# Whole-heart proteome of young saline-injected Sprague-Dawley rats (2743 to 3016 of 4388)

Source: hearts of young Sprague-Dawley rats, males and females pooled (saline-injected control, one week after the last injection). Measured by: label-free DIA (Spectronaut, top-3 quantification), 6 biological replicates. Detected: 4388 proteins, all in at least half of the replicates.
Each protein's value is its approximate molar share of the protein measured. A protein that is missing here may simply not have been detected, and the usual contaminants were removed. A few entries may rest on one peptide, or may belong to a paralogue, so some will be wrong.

symbol	accession	description	abundance (ppm)
Scpep1	Q920A6	Retinoid-inducible serine carboxypeptidase	12
Fmc1	Q4G012	Protein FMC1 homolog	12
Qrich1	A0A0G2JX16	Glutamine-rich 1	12
Swi5	Q63ZV7	DNA repair protein SWI5 homolog	12
Derl1	F7FNS3		12
Dusp23	D3ZRL3	Dual specificity protein phosphatase 23	12
Rala	P63322	Ras-related protein Ral-A	12
Rufy3	A0A0G2K6A9	RUN and FYVE domain containing 3	12
Trappc5	B0BNE3	Trafficking protein particle complex subunit 5	12
Uba3	R9PXT0		12
Ostf1	Q6P686	Osteoclast-stimulating factor 1	12
Smc1a	Q9Z1M9	Structural maintenance of chromosomes protein 1A	12
Rbbp7	Q71UF4	Histone-binding protein RBBP7	12
Gsta3	P04904	Glutathione S-transferase alpha-3	12
Rpl37a	P61515	Large ribosomal subunit protein eL43	12
Limd1	B5DEH0	LIM domain-containing protein 1	12
Epn1	O88339	Epsin-1	12
Map2k4	F1LP57	Dual specificity mitogen-activated protein kinase kinase 4	12
Thumpd1	F7FA68		12
Ddc	P14173	Aromatic-L-amino-acid decarboxylase	12
Tubb3	Q4QRB4	Tubulin beta-3 chain	12
Lcmt1	G3V7V9	[phosphatase 2A protein]-leucine-carboxy methyltransferase	12
Hars2	F1M9C9	histidine--tRNA ligase	12
Triobp	A0A0G2K6B2	TRIO and F-actin binding protein	12
Mlst8	G3V7F1		12
Hcfc1	D3ZN95	Host cell factor 1	12
Casp7	O88550		12
Sbds	Q5RK30	Ribosome maturation protein SBDS	12
Lrrfip2	Q4V7E8	Leucine-rich repeat flightless-interacting protein 2	11
Pfdn4	M0R5N4	Prefoldin subunit 4	11
Twf1	Q5RJR2	Twinfilin-1	11
Rela	Q7TQN4	Transcription factor p65	11
Mcam	Q9EPF2	Cell surface glycoprotein MUC18	11
Vps11	D3ZTB4	Vacuolar protein sorting-associated protein 11 homolog	11
Metap1d	G3V670	Methionine aminopeptidase	11
Plekhf1	Q68FU1	Pleckstrin homology domain-containing family F member 1	11
Mrpl55	D3ZF99	Mitochondrial ribosomal protein L55	11
Phykpl	A0A0G2KB65	5-phosphohydroxy-L-lysine phospho-lyase	11
Uba2	B1WC32	SUMO-activating enzyme subunit 2	11
Bnip1	Q8VHI8	Vesicle transport protein SEC20	11
Ap3m1	Q6IRG9		11
P33monox	Q5U2R6	Putative monooxygenase p33MONOX	11
Gapvd1	D4A022	GTPase activating protein and VPS9 domains 1	11
A0A0G2JY98	A0A0G2JY98		11
Clns1a	Q6P9X1	Methylosome subunit pICln	11
Prxl2a	Q6AXX6	Peroxiredoxin-like 2A	11
G3bp2	Q6AY21	Ras GTPase-activating protein-binding protein 2	11
Smarca2	E9PTG1	SWI/SNF related, matrix associated, actin dependent regulator of chromatin, subfamily a, member 2	11
Mapk9	A0A0G2JYS4	Stress-activated protein kinase JNK	11
Pin4	M0RCP9	Peptidyl-prolyl cis-trans isomerase	11
Syne1	Q8VHJ9	Nesprin-1	11
Gmppa	Q5XIC1	Mannose-1-phosphate guanylyltransferase regulatory subunit alpha	11
Bcl2l1	P53563	Bcl-2-like protein 1	11
Aip	Q5FWY5	AH receptor-interacting protein	11
rCG_21066	D3ZJW6		11
Pde6d	D3ZRD3	Retinal rod rhodopsin-sensitive cGMP 3',5'-cyclic phosphodiesterase subunit delta	11
Arhgap18	F1LXP8	Rho GTPase-activating protein 18	11
Cdc5l	O08837	Cell division cycle 5-like protein	11
Sec24b	D3ZW15	SEC24 homolog B, COPII coat complex component	11
Mtap	A0A0G2K583	S-methyl-5'-thioadenosine phosphorylase	11
Rpl28	Q642E2	Large ribosomal subunit protein eL28	11
Prxl2b	D3ZVR7	Prostamide/prostaglandin F synthase	11
Hint3	Q8K3P7	Adenosine 5'-monophosphoramidase HINT3	11
Dctn4	Q498N3	Dynactin subunit 4	11
Emd	Q6PCU4	Emerin	11
Epm2a	Q91XQ2	Laforin	11
Csrp2	Q62908	Cysteine and glycine-rich protein 2	11
Rps4x	X1WI37		11
Adamtsl4	Q4FZU4	ADAMTS-like protein 4	11
Lactb	D3ZFJ6	Serine beta-lactamase-like protein LACTB, mitochondrial	11
Ccar1	D4A2P1	Cell division cycle and apoptosis regulator protein 1	11
Otud6b	D3ZGY2	ubiquitinyl hydrolase 1	11
Mrps14	B2RYT4		11
Gadd45gip1	Q5XJW2	Large ribosomal subunit protein mL64	11
Rabep1	G3V9J7	Rabaptin, RAB GTPase binding effector protein 1	11
Acox3	F1M9A7	Acyl-coenzyme A oxidase	11
Ubr4	A0A0G2JU89	Ubiquitin protein ligase E3 component n-recognin 4	11
Brk1	D3ZUP5	Protein BRICK1	11
Apip	D3ZUI1	Methylthioribulose-1-phosphate dehydratase	11
Ttc19	D4A6D7	Tetratricopeptide repeat protein 19, mitochondrial	11
Rnf14	Q3ZAU6		11
Nebl	A0A096MJG7		11
Camk1d	F1LVR4	calcium/calmodulin-dependent protein kinase	11
Asap1	Q1AAU6	Arf-GAP with SH3 domain, ANK repeat and PH domain-containing protein 1	11
Ap3d1	B5DFK6	AP-3 complex subunit delta-1	11
Myof	D4ACN7	Myoferlin	11
Abca14	F1M2Q5	ATP-binding cassette, subfamily A (ABC1), member 14	11
Tars1	A0A0G2K9V6	threonine--tRNA ligase	11
Tsen34	Q5XIB7	tRNA-splicing endonuclease subunit Sen34	11
Ubxn6	A0A0G2K012	UBX domain protein 6	11
Pcyox1	Q99ML5	Prenylcysteine oxidase 1	11
Clip1	F1MAH8	CAP-Gly domain-containing linker protein 1	11
Tsnax	Q9JHB5	Translin-associated protein X	11
Sf3a3	A0A0G2K2X3		11
Tinagl1	Q9EQT5	Tubulointerstitial nephritis antigen-like	11
Plgrkt	D4ACN8	Plasminogen receptor (KT)	11
Selo	A0A0G2K1N9		11
Abce1	D3ZD23	ATP binding cassette subfamily E member 1	11
Mapk10	P49187	Mitogen-activated protein kinase 10	11
Usp47	F1MAA1	Ubiquitin carboxyl-terminal hydrolase 47	11
Eif2b4	Q63186	Translation initiation factor eIF2B subunit delta	11
Fam120a	D4AB03	Family with sequence similarity 120 member A	11
Nudcd3	A0A0G2K226		11
Coa7	D4AC65	Cytochrome c oxidase assembly factor 7	11
Psmg1	D4AAH6	Proteasome assembly chaperone 1	11
Rgl2	Q6MGC5		11
Vps4b	Q4KLL7	vesicle-fusing ATPase	11
Tmed2	Q63524	Transmembrane emp24 domain-containing protein 2	11
Lmtk2	D3ZBH5	Serine/threonine-protein kinase LMTK2	11
Ctsz	Q9R1T3	Cathepsin Z	11
Scfd2	Q5U2R9	Sec1 family domain containing 2	11
Pros1	P53813	Vitamin K-dependent protein S	11
Adi1	Q562C9	Acireductone dioxygenase	11
Cyth1	B2GUV0	Cyth1 protein	11
Scyl2	A0A0G2JVC2	SCY1-like protein 2	11
Ampd3	F1M7Q5	AMP deaminase	11
Snx5	B1H267	Sorting nexin-5	11
Mtmr2	D3ZA31	Phosphatidylinositol-3,5-bisphosphate 3-phosphatase MTMR2	11
Nucks1	A0A0G2K7X3	Nuclear casein kinase and cyclin-dependent kinase substrate 1	11
Fau	P62864	Small ribosomal subunit protein eS30	11
Metap1	D3ZE72	Methionine aminopeptidase	11
Ntaq1	Q5BJV9	Protein N-terminal glutamine amidohydrolase	11
Ppfibp1	A0A0G2K781	PPFIA binding protein 1	11
Ube2g1	P62255	Ubiquitin-conjugating enzyme E2 G1	11
Snap91	A0A0G2K0B6	Synaptosome associated protein 91	11
Phldb1	A0A0G2JV32	Pleckstrin homology-like domain family B member 1	11
Fcgrt	P13599	IgG receptor FcRn large subunit p51	11
Mfn2	F7FHF7		11
Sec11a	Q6P9X2	Signal peptidase complex catalytic subunit SEC11	11
Snx18	D3ZZ38	Sorting nexin	11
Ube3a	A0A0G2JTH7	HECT-type E3 ubiquitin transferase	11
Plin5	M0R7Z9	Perilipin-5	10
Rabggtb	Q08603	Geranylgeranyl transferase type-2 subunit beta	10
Fbxo6	Q923V4	F-box only protein 6	10
Ccs	E9PSS2	Superoxide dismutase [Cu-Zn]	10
Card19	A0A0G2K7J6	Caspase recruitment domain-containing protein 19	10
Tbcc	B2GUZ7	Tubulin folding cofactor C	10
Prpsap1	G3V7B5	Phosphoribosyl pyrophosphate synthetase-associated protein 1	10
Cr1l	A0A0G2K7Y0	Complement component receptor 1-like protein	10
Setd7	D4ADE5	Histone-lysine N-methyltransferase SETD7	10
Arf6	P62332	ADP-ribosylation factor 6	10
Gcat	A0A0G2K2Q2	Glycine C-acetyltransferase	10
Aak1	F1LRI7	AP2-associated protein kinase 1	10
Cherp	D3ZAX5	Calcium homeostasis endoplasmic reticulum protein	10
Alkbh3	A0A158URU1	Alpha-ketoglutarate-dependent dioxygenase alkB homolog 3	10
Tatdn3	M0R5U3	TatD DNase domain containing 3	10
Klc4	Q5PQM2	Kinesin light chain 4	10
Septin5	Q9JJM9	Septin-5	10
Pnpla8	D3ZRC4	Calcium-independent phospholipase A2-gamma	10
Arfip1	A0A0G2JYA2		10
Vps45	O08700	Vacuolar protein sorting-associated protein 45	10
Cfp	B0BNN4		10
Rasip1	B5DF05	Ras-interacting protein 1	10
Slfn5	A0A096MK98		10
Prpf4	D4A7J8	U4/U6 small nuclear ribonucleoprotein Prp4	10
Rmdn3	Q66H15	Regulator of microtubule dynamics protein 3	10
Mapk8ip3	E9PSK7	C-Jun-amino-terminal kinase-interacting protein 3	10
Rangap1	F1MAA5	RAN GTPase activating protein 1	10
Arfgef1	D4A631	Brefeldin A-inhibited guanine nucleotide-exchange protein 1	10
Babam1	Q5XIJ6	BRISC and BRCA1-A complex member 1	10
D3ZFF8	D3ZFF8		10
Fam49a	B0BN65		10
Rcc2	F1LVV4	Protein RCC2	10
Tes	Q2LAP6	Testin	10
Map2k6	Q925D6	mitogen-activated protein kinase kinase	10
Ero1a	Q8R4A1	ERO1-like protein alpha	10
Hikeshi	A0A0G2K3R7	Protein Hikeshi	10
Pkp4	F1M2K6	Plakophilin 4	10
Ntmt1	Q5BJX0	N-terminal Xaa-Pro-Lys N-methyltransferase 1	10
Ufsp1	M0RCY7		10
Pip4k2b	O88377	Phosphatidylinositol 5-phosphate 4-kinase type-2 beta	10
Ppm1b	Q99ND8		10
Ctsh	P00786	Pro-cathepsin H	10
Erc2	Q8K3M6	ERC protein 2	10
Atp2b4	Q64542	Plasma membrane calcium-transporting ATPase 4	10
Gnb5	D3ZZ54	Guanine nucleotide-binding protein subunit beta-5	10
Abhd16a	Q6MG55	Phosphatidylserine lipase ABHD16A	10
Cars2	B2GV57	Probable cysteine--tRNA ligase, mitochondrial	10
Rbp1	P02696	Retinol-binding protein 1	10
Atxn2l	A0A0G2JYE0	Ataxin 2-like	10
Mrpl28	D3ZJY1	Large ribosomal subunit protein bL28m	10
Snw1	D4A8G7	SNW domain-containing protein 1	10
Podxl	A0A0G2K2L1		10
Camk1	Q63450	Calcium/calmodulin-dependent protein kinase type 1	10
Rps6ka5	A0A0G2K366	non-specific serine/threonine protein kinase	9.9
Hdhd3	B2RYT7		9.9
Emc1	D4A994	ER membrane protein complex subunit 1	9.9
Nt5c3b	Q6AYP7	7-methylguanosine phosphate-specific 5'-nucleotidase	9.9
Nrbp1	Q3SWT7	Nuclear receptor-binding protein	9.9
Trmt112	B2RYS9	Multifunctional methyltransferase subunit TRM112-like protein	9.9
Bin2	Q68FR2	Bridging integrator 2	9.9
Arfgap2	Q3MID3	ADP-ribosylation factor GTPase-activating protein 2	9.9
Sdcbp	Q9JI92	Syntenin-1	9.9
Ftl1l7	M0R5T8	Ferritin	9.8
Atp6v0a1	Q2I6B2	V-type proton ATPase subunit a	9.8
Ndufaf5	B2GV71	Arginine-hydroxylase NDUFAF5, mitochondrial	9.8
Mpv17	F1LNG8	Mitochondrial inner membrane protein Mpv17	9.8
Irf2bpl	M0R567	Interferon regulatory factor 2 binding protein-like	9.8
Gkap1	Q5XIG5	G kinase-anchoring protein 1	9.8
Phf5a	Q7TPJ6	Ac2-246	9.8
Drg1	Q5I0F0	Developmentally-regulated GTP-binding protein 1	9.8
Bcap29	Q5XIU4	B-cell receptor-associated protein	9.8
Pak1	P35465	Serine/threonine-protein kinase PAK 1	9.8
Cd93	Q9ET61	Complement component C1q receptor	9.7
Cpsf6	D3ZPL1	Cleavage and polyadenylation specificity factor subunit 6	9.7
Add2	F8WFS9	Adducin 2	9.7
Acaca	P11497	Acetyl-CoA carboxylase 1	9.7
Vwa5a	A0A0H2UH90	von Willebrand factor A domain containing 5A	9.7
Lxn	Q64361	Latexin	9.7
Fhod3	A0A1W2Q659	Formin homology 2 domain containing 3	9.7
Psmb9	A0A023ILN9	Proteasome subunit beta	9.7
Akt1	P47196	RAC-alpha serine/threonine-protein kinase	9.7
Tnpo2	D3ZER6	Transportin 2	9.7
Ppp2r5e	A0A0G2JTA1	Serine/threonine-protein phosphatase 2A 56 kDa regulatory subunit	9.7
Mrps26	Q9EPJ3	Small ribosomal subunit protein mS26	9.7
Rab5c	B0BNK1	small monomeric GTPase	9.7
Saa4	Q5M878	Serum amyloid A protein	9.7
Fdps	P05369	Farnesyl pyrophosphate synthase	9.6
Clasp2	A0A0G2JZM8	Cytoplasmic linker associated protein 2	9.6
Nasp	Q66HD3	Nuclear autoantigenic sperm protein	9.6
Vps13a	D4A899	Vacuolar protein sorting 13 homolog A	9.6
Fbn2	F1M5Q4	Fibrillin-2	9.6
Hexa	Q641X3	Beta-hexosaminidase subunit alpha	9.5
Rhoa	P61589	Transforming protein RhoA	9.5
Brcc3	B2RYM5	Lys-63-specific deubiquitinase BRCC36	9.5
Zfp207	Q498C9	RCG33491, isoform CRA_b	9.5
Abca2	G3V7X4	ATP-binding cassette sub-family A member 2	9.5
Nptn	P97546	Neuroplastin	9.5
Arih1	D3ZXL1	E3 ubiquitin-protein ligase ARIH1	9.5
Pde12	Q6AXQ5	2',5'-phosphodiesterase 12	9.5
Erc1	A0A0G2JYT1	ELKS/RAB6-interacting/CAST family member 1	9.5
Ubqln4	D4A3P1	Ubiquilin-4	9.5
Col1a2	A0A0G2KAN1		9.4
Exoc3l1	D4AC37		9.4
Pigk	Q5XIP2		9.4
Pi4ka	O08662	Phosphatidylinositol 4-kinase alpha	9.4
Chkb	O54783	Choline/ethanolamine kinase	9.4
Atrn	Q99J86	Attractin	9.4
Cyp27a1	A0A0H2UHN7	Cytochrome P450, family 27, subfamily a, polypeptide 1	9.4
Sh3glb2	A0A0G2K9P4		9.4
LOC103692171	G3V743		9.4
Cacna2d1	A0A0G2K7E5		9.4
Cacna2d1	Q9ERS3	Calcium voltage-gated channel auxiliary subunit alpha2delta 1	9.4
Cops7b	D3ZU52	COP9 signalosome subunit 7B	9.4
Cxadr	Q9R066	Coxsackievirus and adenovirus receptor homolog	9.3
Sart3	D3ZAS8	Spliceosome associated factor 3, U4/U6 recycling protein	9.3
Cog5	A0A0G2K9P5	Conserved oligomeric Golgi complex subunit 5	9.3
Synm	A0A096MK54	Synemin	9.3
Trappc4	A0A0G2JSL2	Trafficking protein particle complex subunit	9.3
Tsc22d4	Q3B8N7	TSC22 domain family protein 4	9.3
Basp1	Q05175	Brain acid soluble protein 1	9.3
Akr1c12	Q5I0M4	Aldo-keto reductase family 1, member C12	9.3
Mtmr12	Q5FVM6	Myotubularin-related protein 12	9.3
Tefm	A0A0G2JYK4	Transcription elongation factor, mitochondrial	9.3
Gap43	P07936	Neuromodulin	9.3
Tbl1xr1	D3ZNF4	F-box-like/WD repeat-containing protein TBL1XR1	9.2
Tiprl	A2VCX1	TIP41-like protein	9.2
Atp2b1	P11505	Plasma membrane calcium-transporting ATPase 1	9.2
Snap29	Q9JI56	Synaptosomal-associated protein 29	9.2
Sec23ip	G3V8Q8	SEC23-interacting protein	9.2
Rab3a	P63012	Ras-related protein Rab-3A	9.2
Rpl34	B2RZD4		9.2
Atg3	Q6AZ50	Ubiquitin-like-conjugating enzyme ATG3	9.2
Cul4b	D3ZK73	Cullin-4B	9.2
Edc4	Q3ZAV8	Enhancer of mRNA-decapping protein 4	9.2
Hectd1	D3ZLS5	E3 ubiquitin-protein ligase	9.2
Gls	A0A0G2K1T0	glutaminase	9.2
Acad11	B3DMA2	Acyl-CoA dehydrogenase family member 11	9.2
Ppcs	D4A6X7	Phosphopantothenate--cysteine ligase	9.2
Q9JK93	Q9JK93	Agrin	9.2
Acbd3	A0A0G2K756		9.2
Exoc8	O54924	Exocyst complex component 8	9.2
Rap2b	P61227	Ras-related protein Rap-2b	9.2
Gpx7	D3ZQI1	Glutathione peroxidase	9.2